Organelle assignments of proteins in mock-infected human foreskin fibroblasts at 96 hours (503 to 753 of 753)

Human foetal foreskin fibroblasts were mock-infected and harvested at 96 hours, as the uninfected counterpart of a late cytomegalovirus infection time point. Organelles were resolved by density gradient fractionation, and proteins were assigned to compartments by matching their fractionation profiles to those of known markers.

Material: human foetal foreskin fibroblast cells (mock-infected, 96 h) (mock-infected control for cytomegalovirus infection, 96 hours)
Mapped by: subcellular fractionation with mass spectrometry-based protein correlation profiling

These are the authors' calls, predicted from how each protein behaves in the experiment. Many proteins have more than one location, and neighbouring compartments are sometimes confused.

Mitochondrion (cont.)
gene,protein_name,note
HSDL1,Inactive hydroxysteroid dehydrogenase-like protein 1,
HSPA9,"Stress-70 protein, mitochondrial",
HSPD1,"60 kDa heat shock protein, mitochondrial",
HSPE1,"10 kDa heat shock protein, mitochondrial",
HTRA2,"Serine protease HTRA2, mitochondrial",
IARS2,"Isoleucine--tRNA ligase, mitochondrial",
IBA57,"Iron-sulfur cluster assembly factor IBA57, mitochondrial",
IDH2,"Isocitrate dehydrogenase [NADP], mitochondrial",
IDH3A,"Isocitrate dehydrogenase [NAD] subunit alpha, mitochondrial",
IDH3B,"Isocitrate dehydrogenase [NAD] subunit beta, mitochondrial",
ISCA2,"Iron-sulfur cluster assembly 2 homolog, mitochondrial",
ISCU,Iron-sulfur cluster assembly enzyme ISCU,
ISOC2,Isochorismatase domain-containing protein 2,UniProt's location: cytoplasm and nucleus
ITSN2,Intersectin-2,UniProt's location: cytoplasm
IVD,"Isovaleryl-CoA dehydrogenase, mitochondrial",
KGD4,Alpha-ketoglutarate dehydrogenase component 4,
KYAT3,Kynurenine--oxoglutarate transaminase 3,
LACTB,"Serine beta-lactamase-like protein LACTB, mitochondrial",
LAP3,Cytosol aminopeptidase,UniProt's location: cytoplasm
LARS2,"Leucine--tRNA ligase, mitochondrial",
LETM1,Mitochondrial proton/calcium exchanger protein,
LONP1,"Lon protease homolog, mitochondrial",
LRPPRC,"Leucine-rich PPR motif-containing protein, mitochondrial",
LYRM9,LYR motif-containing protein 9,
MACROD1,ADP-ribose glycohydrolase MACROD1,UniProt's location: nucleus
MARCHF5,E3 ubiquitin-protein ligase MARCHF5,
MCCC2,"Methylcrotonoyl-CoA carboxylase beta chain, mitochondrial",
MDH2,"Malate dehydrogenase, mitochondrial",
ME2,"NAD-dependent malic enzyme, mitochondrial",
MECR,"Enoyl-[acyl-carrier-protein] reductase, mitochondrial",
MGST3,"Glutathione S-transferase 3, mitochondrial",
MICOS13,MICOS complex subunit MIC13,
MICU1,"Calcium uptake protein 1, mitochondrial",
MIPEP,Mitochondrial intermediate peptidase,
MIX23,Protein MIX23,
MMUT,"Methylmalonyl-CoA mutase, mitochondrial",
MPST,3-mercaptopyruvate sulfurtransferase,
MRPL1,Large ribosomal subunit protein uL1m,
MRPL12,Large ribosomal subunit protein bL12m,
MRPL13,Large ribosomal subunit protein uL13m,
MRPL15,Large ribosomal subunit protein uL15m,
MRPL17,Large ribosomal subunit protein bL17m,
MRPL24,Large ribosomal subunit protein uL24m,
MRPL3,Large ribosomal subunit protein uL3m,
MRPL30,Large ribosomal subunit protein uL30m,
MRPL32,Large ribosomal subunit protein bL32m,
MRPL37,Large ribosomal subunit protein mL37,
MRPL38,Large ribosomal subunit protein mL38,
MRPL39,Large ribosomal subunit protein mL39,
MRPL41,Large ribosomal subunit protein mL41,
MRPL43,Large ribosomal subunit protein mL43,
MRPL46,Large ribosomal subunit protein mL46,
MRPL47,Large ribosomal subunit protein uL29m,
MRPL49,Large ribosomal subunit protein mL49,
MRPL50,Large ribosomal subunit protein mL50,
MRPL51,Large ribosomal subunit protein mL51,
MRPL53,Large ribosomal subunit protein mL53,
MRPL55,Large ribosomal subunit protein mL55,
MRPL58,Large ribosomal subunit protein mL62,
MRPL9,Large ribosomal subunit protein bL9m,
MRPS11,Small ribosomal subunit protein uS11m,
MRPS14,Small ribosomal subunit protein uS14m,
MRPS15,Small ribosomal subunit protein uS15m,
MRPS16,Small ribosomal subunit protein bS16m,
MRPS18A,Large ribosomal subunit protein mL66,
MRPS18B,Small ribosomal subunit protein mS40,
MRPS2,Small ribosomal subunit protein uS2m,
MRPS21,Small ribosomal subunit protein bS21m,
MRPS22,Small ribosomal subunit protein mS22,
MRPS23,Small ribosomal subunit protein mS23,
MRPS25,Small ribosomal subunit protein mS25,
MRPS26,Small ribosomal subunit protein mS26,
MRPS27,Small ribosomal subunit protein mS27,
MRPS28,Small ribosomal subunit protein bS1m,
MRPS30,Large ribosomal subunit protein mL65,
MRPS33,Small ribosomal subunit protein mS33,
MRPS34,Small ribosomal subunit protein mS34,
MRPS5,Small ribosomal subunit protein uS5m,
MRPS6,Small ribosomal subunit protein bS6m,
MRPS9,Small ribosomal subunit protein uS9m,
MRRF,"Ribosome-recycling factor, mitochondrial",
MSRA,Mitochondrial peptide methionine sulfoxide reductase,
MSRB2,"Methionine-R-sulfoxide reductase B2, mitochondrial",
MT-CO2,Cytochrome c oxidase subunit 2,
MT-ND3,NADH-ubiquinone oxidoreductase chain 3,
MTCH2,Mitochondrial carrier homolog 2,
MTHFD1L,"Monofunctional C1-tetrahydrofolate synthase, mitochondrial",
MTHFD2,"Bifunctional methylenetetrahydrofolate dehydrogenase/cyclohydrolase, mitochondrial",
MTIF2,"Translation initiation factor IF-2, mitochondrial",
MTIF3,"Translation initiation factor IF-3, mitochondrial",
MTRES1,Mitochondrial transcription rescue factor 1,
MTX1,Metaxin-1,
MTX2,Metaxin-2,
MTX3,Metaxin-3,
NADK2,"NAD kinase 2, mitochondrial",
NAXD,ATP-dependent (S)-NAD(P)H-hydrate dehydratase,
NDUFA10,"NADH dehydrogenase [ubiquinone] 1 alpha subcomplex subunit 10, mitochondrial",
NDUFA13,NADH dehydrogenase [ubiquinone] 1 alpha subcomplex subunit 13,
NDUFA2,NADH dehydrogenase [ubiquinone] 1 alpha subcomplex subunit 2,
NDUFA5,NADH dehydrogenase [ubiquinone] 1 alpha subcomplex subunit 5,
NDUFA8,NADH dehydrogenase [ubiquinone] 1 alpha subcomplex subunit 8,
NDUFAF1,"Complex I intermediate-associated protein 30, mitochondrial",
NDUFAF2,NADH dehydrogenase [ubiquinone] 1 alpha subcomplex assembly factor 2,
NDUFAF4,NADH dehydrogenase [ubiquinone] 1 alpha subcomplex assembly factor 4,
NDUFAF7,"Protein arginine methyltransferase NDUFAF7, mitochondrial",
NDUFB1,NADH dehydrogenase [ubiquinone] 1 beta subcomplex subunit 1,
NDUFB10,NADH dehydrogenase [ubiquinone] 1 beta subcomplex subunit 10,
NDUFB11,"NADH dehydrogenase [ubiquinone] 1 beta subcomplex subunit 11, mitochondrial",
NDUFB3,NADH dehydrogenase [ubiquinone] 1 beta subcomplex subunit 3,
NDUFB4,NADH dehydrogenase [ubiquinone] 1 beta subcomplex subunit 4,
NDUFB6,NADH dehydrogenase [ubiquinone] 1 beta subcomplex subunit 6,
NDUFB7,NADH dehydrogenase [ubiquinone] 1 beta subcomplex subunit 7,
NDUFB8,"NADH dehydrogenase [ubiquinone] 1 beta subcomplex subunit 8, mitochondrial",
NDUFB9,NADH dehydrogenase [ubiquinone] 1 beta subcomplex subunit 9,
NDUFC2-KCTD14,"NADH dehydrogenase [ubiquinone] 1 subunit C2, isoform 2",
NDUFS1,"NADH-ubiquinone oxidoreductase 75 kDa subunit, mitochondrial",
NDUFS2,"NADH dehydrogenase [ubiquinone] iron-sulfur protein 2, mitochondrial",
NDUFS3,"NADH dehydrogenase [ubiquinone] iron-sulfur protein 3, mitochondrial",
NDUFS4,"NADH dehydrogenase [ubiquinone] iron-sulfur protein 4, mitochondrial",
NDUFS6,"NADH dehydrogenase [ubiquinone] iron-sulfur protein 6, mitochondrial",
NDUFV3,"NADH dehydrogenase [ubiquinone] flavoprotein 3, mitochondrial",
NFS1,Cysteine desulfurase,
NFU1,"NFU1 iron-sulfur cluster scaffold homolog, mitochondrial",
NIPSNAP1,Protein NipSnap homolog 1,
NIPSNAP2,Protein NipSnap homolog 2,
NIPSNAP3A,Protein NipSnap homolog 3A,UniProt's location: cytoplasm and cytosol
NIT2,Omega-amidase NIT2,UniProt's location: cytoplasm
NLN,"Neurolysin, mitochondrial",
NME4,"Nucleoside diphosphate kinase, mitochondrial",
NNT,"NAD(P) transhydrogenase, mitochondrial",
NT5C3A,Cytosolic 5'-nucleotidase 3A,UniProt's location: cytoplasm and endoplasmic reticulum
NT5DC2,5'-nucleotidase domain-containing protein 2,UniProt's location: cytoplasm
OGDH,2-oxoglutarate dehydrogenase complex component E1,
OPA1,"Dynamin-like GTPase OPA1, mitochondrial",
OXCT1,"Succinyl-CoA:3-ketoacid coenzyme A transferase 1, mitochondrial",
PCCA,"Propionyl-CoA carboxylase alpha chain, mitochondrial",
PCCB,"Propionyl-CoA carboxylase beta chain, mitochondrial",
PCK2,"Phosphoenolpyruvate carboxykinase [GTP], mitochondrial",
PDHA1,"Pyruvate dehydrogenase E1 component subunit alpha, somatic form, mitochondrial",
PDHB,"Pyruvate dehydrogenase E1 component subunit beta, mitochondrial",
PDHX,"Pyruvate dehydrogenase protein X component, mitochondrial",
PDP1,"[Pyruvate dehydrogenase [acetyl-transferring]]-phosphatase 1, mitochondrial",
PDPR,"Pyruvate dehydrogenase phosphatase regulatory subunit, mitochondrial",
PGAM5,"Serine/threonine-protein phosphatase PGAM5, mitochondrial",
PHB1,Prohibitin 1,
PHB2,Prohibitin-2,
PITRM1,"Presequence protease, mitochondrial",
PMPCA,Mitochondrial-processing peptidase subunit alpha,
PNPT1,"Polyribonucleotide nucleotidyltransferase 1, mitochondrial",
POLDIP2,Polymerase delta-interacting protein 2,
PPA2,"Inorganic pyrophosphatase 2, mitochondrial",
PPIF,"Peptidyl-prolyl cis-trans isomerase F, mitochondrial",
PPOX,Protoporphyrinogen oxidase,
PRDX3,"Thioredoxin-dependent peroxide reductase, mitochondrial",
PRDX5,"Peroxiredoxin-5, mitochondrial",
PRORP,Mitochondrial ribonuclease P catalytic subunit,
PTCD3,Small ribosomal subunit protein mS39,
PTGES2,Prostaglandin E synthase 2,UniProt's location: Golgi and cytoplasm
PTRH1,Peptidyl-tRNA hydrolase,
PYCR1,"Pyrroline-5-carboxylate reductase 1, mitochondrial",
PYURF,"Protein preY, mitochondrial",
RARS2,"Probable arginine--tRNA ligase, mitochondrial",
RIDA,2-iminobutanoate/2-iminopropanoate deaminase,
RMDN1,Regulator of microtubule dynamics protein 1,UniProt's location: cytoplasm and cytoskeleton
RMDN3,Regulator of microtubule dynamics protein 3,
SARS2,"Serine--tRNA ligase, mitochondrial",
SCO1,"Protein SCO1 homolog, mitochondrial",
SCO2,"Protein SCO2 homolog, mitochondrial",
SDHB,"Succinate dehydrogenase [ubiquinone] iron-sulfur subunit, mitochondrial",
SFXN1,Sideroflexin-1,
SFXN3,Sideroflexin-3,
SHMT2,"Serine hydroxymethyltransferase, mitochondrial",
SIRT3,"NAD-dependent protein deacetylase sirtuin-3, mitochondrial",
SLC25A10,Mitochondrial dicarboxylate carrier,
SLC25A11,Mitochondrial 2-oxoglutarate/malate carrier protein,
SLC25A12,"Electrogenic aspartate/glutamate antiporter SLC25A12, mitochondrial",
SLC25A13,"Electrogenic aspartate/glutamate antiporter SLC25A13, mitochondrial",
SLC25A20,Mitochondrial carnitine/acylcarnitine carrier protein,
SLC25A22,Mitochondrial glutamate carrier 1,
SLC25A24,Mitochondrial adenyl nucleotide antiporter SLC25A24,
SLC25A3,Solute carrier family 25 member 3,
SLC25A46,Mitochondrial outer membrane protein SLC25A46,
SLC25A5,ADP/ATP translocase 2,
SLC30A9,"Proton-coupled zinc antiporter SLC30A9, mitochondrial",
SLIRP,"SRA stem-loop-interacting RNA-binding protein, mitochondrial",
SOD2,"Superoxide dismutase [Mn], mitochondrial",
SPATA20,Spermatogenesis-associated protein 20,UniProt's location: secreted
SPG7,Mitochondrial inner membrane m-AAA protease component paraplegin,
SQOR,"Sulfide:quinone oxidoreductase, mitochondrial",
SSBP1,"Single-stranded DNA-binding protein, mitochondrial",
SUCLA2,"Succinate--CoA ligase [ADP-forming] subunit beta, mitochondrial",
SUCLG2,"Succinate--CoA ligase [GDP-forming] subunit beta, mitochondrial",
SUOX,"Sulfite oxidase, mitochondrial",
SUPV3L1,"ATP-dependent RNA helicase SUPV3L1, mitochondrial",
SURF1,Surfeit locus protein 1,
SYNJ2BP,Synaptojanin-2-binding protein,
TACO1,Translational activator of cytochrome c oxidase 1,
TAMM41,"Phosphatidate cytidylyltransferase, mitochondrial",
TARS2,"Threonine--tRNA ligase, mitochondrial",
TBRG4,FAST kinase domain-containing protein 4,
TFAM,"Transcription factor A, mitochondrial",
TFB1M,"Dimethyladenosine transferase 1, mitochondrial",
TIMM10,Mitochondrial import inner membrane translocase subunit Tim10,
TIMM13,Mitochondrial import inner membrane translocase subunit Tim13,
TIMM21,Mitochondrial import inner membrane translocase subunit Tim21,
TIMM44,Mitochondrial import inner membrane translocase subunit TIM44,
TIMM50,Mitochondrial import inner membrane translocase subunit TIM50,
TIMM8A,Mitochondrial import inner membrane translocase subunit Tim8 A,
TIMM9,Mitochondrial import inner membrane translocase subunit Tim9,
TK2,"Thymidine kinase 2, mitochondrial",
TMEM11,"Transmembrane protein 11, mitochondrial",
TMEM65,Transmembrane protein 65,
TMLHE,"Trimethyllysine dioxygenase, mitochondrial",
TOMM5,Mitochondrial import receptor subunit TOM5 homolog,
TOMM70,Mitochondrial import receptor subunit TOM70,
TRAP1,"Heat shock protein 75 kDa, mitochondrial",
TRIAP1,TP53-regulated inhibitor of apoptosis 1,
TRMT10C,tRNA methyltransferase 10 homolog C,
TSFM,"Elongation factor Ts, mitochondrial",
TST,Thiosulfate sulfurtransferase,
TUFM,"Elongation factor Tu, mitochondrial",
TXN2,"Thioredoxin, mitochondrial",
TXNRD2,"Thioredoxin reductase 2, mitochondrial",
UQCRC1,"Cytochrome b-c1 complex subunit 1, mitochondrial",
UQCRC2,"Cytochrome b-c1 complex subunit 2, mitochondrial",
UQCRFS1,"Cytochrome b-c1 complex subunit Rieske, mitochondrial",
UQCRH,"Cytochrome b-c1 complex subunit 6, mitochondrial",
UQCRQ,Cytochrome b-c1 complex subunit 8,
XPNPEP3,Xaa-Pro aminopeptidase 3,
YARS2,"Tyrosine--tRNA ligase, mitochondrial",

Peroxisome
symbol,protein,note
ABCD1,ATP-binding cassette sub-family D member 1,
ABCD3,ATP-binding cassette sub-family D member 3,
ACAA1,"3-ketoacyl-CoA thiolase, peroxisomal",
ACAD11,Acyl-CoA dehydrogenase family member 11,
ACOX1,Peroxisomal acyl-coenzyme A oxidase 1,
ACOX3,Peroxisomal acyl-coenzyme A oxidase 3,
AGPS,"Alkyldihydroxyacetonephosphate synthase, peroxisomal",
CAT,Catalase,
CROT,Peroxisomal carnitine O-octanoyltransferase,
EHHADH,Peroxisomal bifunctional enzyme,
FAR1,Fatty acyl-CoA reductase 1,
GNPAT,Dihydroxyacetone phosphate acyltransferase,
HNRNPA1,Heterogeneous nuclear ribonucleoprotein A1,UniProt's location: nucleus and cytoplasm
HNRNPA2B1,Heterogeneous nuclear ribonucleoproteins A2/B1,UniProt's location: nucleus and nucleoplasm
HSD17B4,Peroxisomal multifunctional enzyme type 2,
LONP2,"Lon protease homolog 2, peroxisomal",
PEX11B,Peroxisomal membrane protein 11B,
PEX14,Peroxisomal membrane protein PEX14,
PEX16,Peroxisomal membrane protein PEX16,
PEX3,Peroxisomal biogenesis factor 3,
SCP2,Sterol carrier protein 2,